== Cricetulus griseus I79_023731 (Replication factor C subunit 1) ==

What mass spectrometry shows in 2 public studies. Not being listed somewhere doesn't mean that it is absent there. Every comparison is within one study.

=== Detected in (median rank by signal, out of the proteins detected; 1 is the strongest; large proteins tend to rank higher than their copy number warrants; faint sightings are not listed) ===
CHO-K1 cells  #1700 of 3700 (2 studies, 1500 to 1800)
CHO-K1GS cells  #2700 of 4700 (1 study)

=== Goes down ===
stationary phase (168 h) vs exponential growth phase (96 h), in non-antibody-producing CHO-K1GS cells grown in shake-flask culture: 1.8× (n=4)